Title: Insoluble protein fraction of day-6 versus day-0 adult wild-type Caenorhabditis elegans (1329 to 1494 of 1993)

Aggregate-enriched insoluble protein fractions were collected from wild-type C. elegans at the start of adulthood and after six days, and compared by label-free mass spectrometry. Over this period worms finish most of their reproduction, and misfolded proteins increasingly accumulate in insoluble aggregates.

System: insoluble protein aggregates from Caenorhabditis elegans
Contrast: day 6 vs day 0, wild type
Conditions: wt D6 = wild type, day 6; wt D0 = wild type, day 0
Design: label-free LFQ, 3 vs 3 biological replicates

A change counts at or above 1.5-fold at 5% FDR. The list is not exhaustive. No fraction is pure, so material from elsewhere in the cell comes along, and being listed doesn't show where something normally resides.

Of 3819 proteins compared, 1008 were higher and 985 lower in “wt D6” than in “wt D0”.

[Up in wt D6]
RNA-directed RNA polymerase (rrf-1) [G3MU40]: 2x, 3/3 agree; RRM domain-containing protein (grld-1) [H2KYB8]: 2x, 3/3 agree; Protein PAT1 homolog 1 (patr-1) [Q20374]: 2x, 3/3 agree; Nicotinic receptor-associated protein 1 (nra-1) [Q9XUB9]: 2x, 3/3 agree; Ectopic P granules protein 5 (epg-5) [Q18892]: 2x, 3/3 agree; NCAM (Neural cell adhesion molecule) homolog (ncam-1) [Q8T3E5]: 2x, 3/3 agree; Tight junction protein ZO-1 (zoo-1) [H1UBL0]: 2x, 3/3 agree; Tudor domain-containing protein (smr-1) [Q95Y51]: 2x, 3/3 agree; protein kinase C (pkn-1) [G5EFX2]: 2x, 3/3 agree; Probable cytochrome P450 CYP44 (cyp-44A1) [Q09660]: 1.9x, 3/3 agree; Probable pre-mRNA-splicing factor ATP-dependent RNA helicase mog-4 (mog-4) [O45244]: 1.9x, 3/3 agree; Intermediate filament protein ifp-1 (ifp-1) [Q09501]: 1.9x, 3/3 agree; Uncharacterized protein (C18D11.1) [Q9XTZ4]: 1.9x, 3/3 agree; Peptidase A1 domain-containing protein (asp-2) [Q86NE0]: 1.9x, 3/3 agree; Tetratricopeptide repeat protein 38 (CELE_Y54G11A.4) [Q9XW02]: 1.9x, 3/3 agree; A-to-I RNA editing regulator adr-1 (adr-1) [Q9U3D6]: 1.9x, 3/3 agree; RRM domain-containing protein (melo-1) [Q9U203]: 1.9x, 2/2 agree; NADAR domain-containing protein (sna-3) [Q9GYR5]: 1.9x, 3/3 agree; beta-N-acetylhexosaminidase (hex-3) [G5EDG9]: 1.9x, 3/3 agree; Acyl carrier protein (ndab-1) [Q9U241]: 1.9x, 3/3 agree; Spliceosome RNA helicase DDX39B homolog (hel-1) [Q18212]: 1.9x, 3/3 agree; Cationic amino acid transporter C-terminal domain-containing protein (CELE_F23F1.6) [O17069]: 1.9x, 3/3 agree; Cell death abnormality protein 12 (ced-12) [Q8STE5]: 1.9x, 3/3 agree; DNA-directed RNA polymerase RpoA/D/Rpb3-type domain-containing protein (rpb-3) [Q93338]: 1.9x, 3/3 agree; E3 ubiquitin-protein ligase RBBP6 (rbpl-1) [O62235]: 1.9x, 3/3 agree.
Reticulocalbin-3 (calu-1) [G5EBH7]: 1.9x, 3/3 agree; SHSP domain-containing protein (CELE_ZK1128.7) [G5EF99]: 1.9x, 3/3 agree; Acidic leucine-rich nuclear phosphoprotein 32-related protein 2 (T19H12.2) [O01615]: 1.9x, 3/3 agree; Mediator of RNA polymerase II transcription subunit 14 (rgr-1) [Q03570]: 1.9x, 3/3 agree; Structural maintenance of chromosomes protein 4 (smc-4) [Q20060]: 1.9x, 3/3 agree; RAVE complex protein Rav1 C-terminal domain-containing protein (rbc-1) [A0A4V0INT8]: 1.9x, 3/3 agree; Meiotic spindle formation protein mei-1 (mei-1) [P34808]: 1.9x, 3/3 agree; Uncharacterized protein (CELE_R04D3.3) [Q21713]: 1.9x, 3/3 agree; WD repeat-containing protein wdr-5.1 (wdr-5.1) [Q17963]: 1.9x, 3/3 agree; BPI1 domain-containing protein (CELE_F10D11.6) [H9G2Z8]: 1.9x, 3/3 agree; CAF1B/HIR1 beta-propeller domain-containing protein (chaf-2) [Q95XL9]: 1.9x, 2/2 agree; Cytochrome b-c1 complex subunit 7 (CELE_T02H6.11) [Q9N5E4]: 1.9x, 3/3 agree; EGF-like domain-containing protein (gldi-2) [H2KZX4]: 1.9x, 3/3 agree; tRNA (guanine-N(7)-)-methyltransferase (metl-1) [Q23126]: 1.9x, 3/3 agree; Lupus La protein (ssb-1) [O01806]: 1.9x, 3/3 agree; Serine/threonine-protein kinase par-4 (par-4) [Q9GN62]: 1.9x, 2/2 agree; Ribonucleoside-diphosphate reductase large subunit (rnr-1) [Q03604]: 1.9x, 3/3 agree; CED-5 (ced-5) [G5EEN3]: 1.9x, 3/3 agree; Derlin-1 (cup-2) [Q93561]: 1.9x, 3/3 agree; Probable rho GDP-dissociation inhibitor (rhi-1) [Q20496]: 1.9x, 3/3 agree; Prion-like-(Q/N-rich)-domain-bearing protein (pqn-53) [Q21793]: 1.9x, 3/3 agree; 3-phosphoinositide-dependent protein kinase 1 (pdk-1) [Q9Y1J3]: 1.9x, 2/2 agree; Splicing factor 3B subunit 1 domain-containing protein (sftb-1) [G5EEQ8]: 1.9x, 3/3 agree; T-complex protein 11-like protein 1 (CELE_M05D6.2) [G5ECL1]: 1.9x, 3/3 agree; Dystroglycan 1 (dgn-1) [Q22629]: 1.9x, 3/3 agree.
PDZ domain-containing protein (lim-8) [Q95QI3]: 1.9x, 3/3 agree; Fatty acid 2-hydroxylase (fath-1) [Q9XVS0]: 1.9x, 3/3 agree; protein-disulfide reductase (C32D5.8) [Q09489]: 1.9x, 3/3 agree; DUF3810 domain-containing protein (C23H3.2) [Q8IFY5]: 1.9x, 3/3 agree; Intermediate filament protein ifb-2 (ifb-2) [Q19286]: 1.9x, 3/3 agree; Polyadenylate-binding protein (pab-2) [Q19579]: 1.9x, 3/3 agree; Dynamin-type G domain-containing protein (rme-1) [Q9N5B7]: 1.9x, 3/3 agree; Poly(A) polymerase (pap-1) [Q9U2P3]: 1.9x, 3/3 agree; Syntaxin-binding protein 1 (uncp-18) [O44412]: 1.9x, 3/3 agree; DEAD-box ATP-dependent RNA helicase rde-12 (rde-12) [P90897]: 1.9x, 3/3 agree; Calpain-5 (tra-3) [Q22036]: 1.9x, 3/3 agree; Dot/Icm T4SS effector (CELE_R05H10.3) [G5EDL4]: 1.9x, 3/3 agree; Cyclin-dependent kinase 1 (cdk-1) [P34556]: 1.9x, 3/3 agree; Probable histone-binding protein lin-53 (lin-53) [P90916]: 1.8x, 3/3 agree; Ras-related protein Rab-10 (rab-10) [Q94148]: 1.8x, 3/3 agree; Transmembrane protein (CELE_F17H10.2) [Q2XN01]: 1.8x, 3/3 agree; WD_REPEATS_REGION domain-containing protein (swan-2) [Q93759]: 1.8x, 3/3 agree; RRM domain-containing protein (hrpr-1) [Q9NLD1]: 1.8x, 3/3 agree; SH3 domain-containing protein (eps-8) [O18250]: 1.8x, 3/3 agree; Sensory neuron membrane protein 2 (scav-3) [Q9XTT3]: 1.8x, 3/3 agree; Intermediate filament protein ifc-1 (ifc-1) [O45168]: 1.8x, 3/3 agree; DNA polymerase (Q9NAH1): 1.8x, 3/3 agree; Uncharacterized protein ZK1098.2 (ZK1098.2) [P34601]: 1.8x, 3/3 agree; Uncharacterized protein R166.3 (R166.3) [Q22004]: 1.8x, 3/3 agree; SAP domain-containing ribonucleoprotein (ccar-1) [A0A0S4XR43]: 1.8x, 3/3 agree.
RNA helicase (ddx-46) [Q965K2]: 1.8x, 3/3 agree; Putative glucosylceramidase 3 (gba-3) [G5ECR8]: 1.8x, 3/3 agree; Pre-mRNA-splicing factor SYF1 (syf-1) [P91175]: 1.8x, 3/3 agree; Low-density lipoprotein receptor-related protein (lrp-1) [Q04833]: 1.8x, 3/3 agree; Tr-type G domain-containing protein (eftu-2) [Q23463]: 1.8x, 3/3 agree; Protein argonaute (alg-1) [G5EGR6]: 1.8x, 3/3 agree; RICTOR_N domain-containing protein (rict-1) [G5EFK2]: 1.8x, 3/3 agree; ubiquitinyl hydrolase 1 (cyld-1) [H2L265]: 1.8x, 3/3 agree.

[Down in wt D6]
F-box associated domain-containing protein (CELE_T05F1.2) [Q9XUR4]: 1.8x, 3/3 agree; Carbonic anhydrase (bca-2) [Q2YS41]: 1.8x, 3/3 agree; Very long-chain fatty acid transport protein (acs-22) [A0A131MBB2]: 1.8x, 3/3 agree; Transcellular chaperone signaling (X)cross tissue (txt-6) [H2L073]: 1.8x, 3/3 agree; Phosphoenolpyruvate carboxykinase [GTP] (pck-2) [O02286]: 1.8x, 3/3 agree; Insulin-degrading enzyme (C02G6.2) [Q17593]: 1.8x, 2/2 agree; Beta,beta-carotene 9',10'-oxygenase (bcmo-2) [Q9TXT9]: 1.8x, 2/2 agree; Probable prefoldin subunit 3 (pfd-3) [O18054]: 1.8x, 3/3 agree; Hypoxia up-regulated protein 1 (CELE_T14G8.3) [Q22515]: 1.8x, 3/3 agree; Chitin-binding type-2 domain-containing protein (CELE_Y45F10B.13) [G5EGA2]: 1.8x, 3/3 agree; Kynurenine--oxoglutarate transaminase (nkat-3) [Q5FC69]: 1.8x, 3/3 agree; RNA helicase (ddx-27) [Q95XM9]: 1.8x, 3/3 agree; Short/branched chain specific acyl-CoA dehydrogenase, mitochondrial (acdh-3) [O44549]: 1.8x, 3/3 agree; ApaG domain-containing protein (tag-307) [Q95PW5]: 1.8x, 2/2 agree; Sex-determining protein fem-1 (fem-1) [P17221]: 1.8x, 2/2 agree; Disorganized muscle protein 1 (dim-1) [Q18066]: 1.8x, 3/3 agree.
Mitochondrial Ribosomal Protein, Large (mrpl-12) [O18180]: 1.8x, 2/2 agree; CaDmium Responsive (cdr-6) [G5EET3]: 1.8x, 3/3 agree; Suppressor of aph-1 (sao-1) [C6KRN1]: 1.8x, 2/2 agree; Succinate dehydrogenase [ubiquinone] flavoprotein subunit, mitochondrial (sdha-1) [Q09508]: 1.8x, 3/3 agree; Elongation factor Ts, mitochondrial (tsfm-1) [Q20819]: 1.8x, 3/3 agree; Inosine-5'-monophosphate dehydrogenase (T22D1.3) [Q9GZH3]: 1.8x, 3/3 agree; Insulin-degrading enzyme (CELE_F44E7.4) [Q8IA89]: 1.8x, 3/3 agree; UNC-45 (unc-45) [G5EG62]: 1.8x, 3/3 agree; CSD domain-containing protein (cey-3) [P91398]: 1.8x, 3/3 agree; Protein arginine N-methyltransferase 1 (prmt-1) [Q9U2X0]: 1.8x, 3/3 agree; HotDog ACOT-type domain-containing protein (CELE_T07D3.9) [H2L0J4]: 1.8x, 3/3 agree; 2-oxoacid dehydrogenase acyltransferase catalytic domain-containing protein (dlat-2) [O45279]: 1.8x, 3/3 agree; Ribosomal RNA processing protein 1 homolog (rrp-1) [Q18674]: 1.8x, 3/3 agree; Hydroxysteroid dehydrogenase-like protein 2 (dhs-6) [Q09979]: 1.8x, 3/3 agree; Thioredoxin domain-containing protein 9 (txdc-9) [Q11183]: 1.8x, 3/3 agree; UPF3 domain-containing protein (smg-4) [Q20445]: 1.8x, 3/3 agree.
HAD family phosphatase (bigr-1) [B7WNA1]: 1.8x, 3/3 agree; NADP-dependent oxidoreductase domain-containing protein (CELE_ZC443.1) [Q23320]: 1.8x, 3/3 agree; Very-long-chain 3-oxooacyl-coA reductase let-767 (let-767) [Q09517]: 1.8x, 3/3 agree; Peptidyl-prolyl cis-trans isomerase 1 (cyn-1) [P52009]: 1.8x, 3/3 agree; Heat shock protein 110 (hsp-110) [Q05036]: 1.8x, 3/3 agree; Succinate dehydrogenase cytochrome b560 subunit, mitochondrial (mev-1) [P41956]: 1.8x, 3/3 agree; Hexokinase (hxk-2) [Q9XU15]: 1.8x, 3/3 agree; Elongation factor 2 (eef-2) [P29691]: 1.8x, 3/3 agree; Probable isocitrate dehydrogenase [NAD] subunit beta, mitochondrial (idhb-1) [Q93353]: 1.8x, 3/3 agree; HIG1 domain-containing protein (CELE_M05D6.5) [B7WN91]: 1.8x, 2/2 agree; 10 kDa heat shock protein, mitochondrial (CELE_Y22D7AL.10) [Q965Q1]: 1.7x, 3/3 agree; 5-cytosine rRNA methyltransferase nsun-4 (nsun-4) [Q95XR2]: 1.7x, 3/3 agree; Xaa-Pro aminopeptidase app-1 (app-1) [O44750]: 1.7x, 3/3 agree; Peptidase_M16 domain-containing protein (ucr-2.1) [G5ED31]: 1.7x, 3/3 agree; Large ribosomal subunit protein uL4m (mrpl-4) [O17005]: 1.7x, 3/3 agree; Perilipin-1 homolog (plin-1) [A8WHP8]: 1.7x, 3/3 agree.
Probable elongation factor 1-gamma (eef-1G) [P54412]: 1.7x, 3/3 agree; Choline/ethanolamine kinase (cka-1) [B3GWD5]: 1.7x, 3/3 agree; Phosphoenolpyruvate synthase (CELE_T21C9.6) [Q22649]: 1.7x, 3/3 agree; Hypoxia up-regulated protein 1 (CELE_T24H7.2) [Q22758]: 1.7x, 3/3 agree; Copper transport protein (CELE_Y58A7A.1) [D6RYD3]: 1.7x, 3/3 agree; Probable sodium/potassium-transporting ATPase subunit beta-3 (nkb-3) [Q9XUY5]: 1.7x, 3/3 agree; Probable methylcrotonoyl-CoA carboxylase beta chain, mitochondrial (mccc-2) [P34385]: 1.7x, 3/3 agree; Aspartate aminotransferase, cytoplasmic (got-1.2) [Q22067]: 1.7x, 3/3 agree; Cns1/TTC4 wheel domain-containing protein (ttc-4) [Q09974]: 1.7x, 3/3 agree; Galectin (lec-9) [G5EC10]: 1.7x, 3/3 agree; G domain-containing protein (noa-1) [O18196]: 1.7x, 3/3 agree; 5-nucleotidase (CELE_Y10G11A.1) [Q95ZJ9]: 1.7x, 3/3 agree; Ras GTPase-activating protein-binding protein gtbp-1 (gtbp-1) [Q21351]: 1.7x, 3/3 agree; Dihydropteridine reductase (qdpr-1) [Q9XVJ3]: 1.7x, 3/3 agree; Small ribosomal subunit protein eS8 (rps-8) [P48156]: 1.7x, 3/3 agree; Acetyl-CoA hydrolase (acer-1) [Q18599]: 1.7x, 3/3 agree.
Pyridoxal-dependent decarboxylase domain-containing protein 1 (C14H10.3) [B1Q254]: 1.7x, 3/3 agree; Dimethylglycine dehydrogenase, mitochondrial (CELE_Y37E3.17) [H2L0N9]: 1.7x, 3/3 agree; Phenylalanine--tRNA ligase beta subunit (fars-3) [Q19713]: 1.7x, 3/3 agree; GST_C_6 domain-containing protein (C25H3.7) [Q8MQC1]: 1.7x, 3/3 agree; Major sperm protein (CELE_F42A9.7) [Q95ZT8]: 1.7x, 3/3 agree; DnaJ homolog dnj-10 (dnj-10) [Q8TA83]: 1.7x, 3/3 agree; GHMP kinase C-terminal domain-containing protein (mvk-1) [Q9N4Z7]: 1.7x, 3/3 agree; glucuronosyltransferase (ugt-19) [Q9TYY5]: 1.7x, 3/3 agree; Small COPII coat GTPase SAR1 (sar-1) [Q23445]: 1.7x, 3/3 agree; Malic enzyme (men-1) [Q9U296]: 1.7x, 3/3 agree; ATP-dependent RNA helicase glh-4 (glh-4) [O76743]: 1.7x, 2/2 agree; Putative ribosomal protein S6 kinase alpha-2 (rskn-2) [Q18846]: 1.7x, 3/3 agree; Tryptophan 2,3-dioxygenase (tdo-2) [Q09474]: 1.7x, 3/3 agree; Putative NipSnap protein K02D10.1 (K02D10.1) [P34492]: 1.7x, 3/3 agree; MOSC domain-containing protein (CELE_F22B8.7) [O45394]: 1.7x, 3/3 agree; UMP-CMP kinase 2 (F40F8.1) [Q20230]: 1.7x, 3/3 agree.
Large ribosomal subunit protein eL18 (rpl-18) [O45946]: 1.7x, 3/3 agree; N-alpha-acetyltransferase daf-31 (daf-31) [O61219]: 1.7x, 3/3 agree; Alpha-1,4 glucan phosphorylase (pygl-1) [Q9N5U1]: 1.7x, 3/3 agree.